NCU04783, EH domain binding protein epsin 2 in Neurospora crassa

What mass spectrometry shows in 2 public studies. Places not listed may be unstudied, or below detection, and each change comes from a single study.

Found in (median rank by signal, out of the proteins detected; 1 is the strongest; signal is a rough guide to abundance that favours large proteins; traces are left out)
* mycelium [no. 1600 of 3600 (1 study)]
* conidia [no. 1700 of 3600 (1 study)]
* cultured cells [no. 2300 of 3600 (1 study)]